## Histone H4 (110678229), Aedes aegypti [A0A6I8U625]

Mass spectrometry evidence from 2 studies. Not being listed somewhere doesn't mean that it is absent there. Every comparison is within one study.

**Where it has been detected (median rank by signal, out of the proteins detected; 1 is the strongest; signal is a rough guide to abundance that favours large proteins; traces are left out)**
larva: rank 9 of 860 (1 study)
adult female: rank 15 of 450 (1 study)
testis (Aedes aegypti with Wolbachia pipientis): rank 160 of 2400 (1 study)
embryo (Aedes aegypti with Wolbachia pipientis): rank 500 of 1000 (1 study)

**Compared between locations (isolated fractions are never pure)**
early embryo vs testis, in Aedes aegypti: 3.5× lower (n=3)